**Cebpg CCAAT/enhancer-binding protein gamma, Mus musculus**

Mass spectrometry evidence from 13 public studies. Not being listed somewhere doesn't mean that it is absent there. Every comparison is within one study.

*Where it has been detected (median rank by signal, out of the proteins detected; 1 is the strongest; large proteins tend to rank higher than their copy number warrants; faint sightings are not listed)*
• hematopoietic progenitor cells  no. 2000 of 6600 (1 study)
• cultured microglia  no. 2200 of 7000 (1 study)
• BV-2 cells  no. 2700 of 8100 (1 study)
• CD8+ T cells  no. 3700 of 7500 (2 studies, 2700 to 4600)
• bone marrow monocytes  no. 2800 of 4100 (1 study)
• heart  no. 3300 of 4900 (1 study)
• E0771 cells  no. 4000 of 6000 (1 study)
• kidney  no. 4400 of 6800 (1 study)
• blood progenitor cells  no. 5300 of 8300 (1 study)

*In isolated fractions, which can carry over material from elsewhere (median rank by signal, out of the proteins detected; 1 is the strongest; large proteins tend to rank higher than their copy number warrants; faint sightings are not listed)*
• embryonic stem cells, nucleus  no. 1400 of 6700 (1 study)

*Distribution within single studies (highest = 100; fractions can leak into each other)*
• microglia 100, cultured microglia 27, BV-2 cells 18

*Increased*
• LPS and IL-4 (24 h) vs naive — CD19+ B cells sorted from lymph nodes of adult C57BL/6 mice — 1.8-fold (n=3)
• CYLD-deficient vs wild-type, day 4 of reprogramming — mouse embryonic fibroblasts and early iPSC colonies during reprogramming with Yamanaka factors — 2.9-fold (n=3)
• wild-type Citrobacter rodentium infection vs uninfected — intestinal epithelial cells isolated from the colon of mice — 1.8-fold (n=2)

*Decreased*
• activated vs naive — primary B cells from mouse lymph nodes — quantified only in Naive (n=3)